**Sus scrofa PITPNC1 (Cytoplasmic phosphatidylinositol transfer protein 1)**

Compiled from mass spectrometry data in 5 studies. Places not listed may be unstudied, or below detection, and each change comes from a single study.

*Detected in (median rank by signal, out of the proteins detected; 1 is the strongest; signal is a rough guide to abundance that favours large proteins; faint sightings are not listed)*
• caudate nucleus | #2400 of 5100 (1 study)
• pancreatic ductal organoids | #3100 of 8300 (1 study)
• cerebral cortex | #2600 of 4600 (1 study)
• pancreas | #3900 of 6500 (2 studies, 3100 to 4700)
• pituitary gland | #4500 of 6400 (1 study)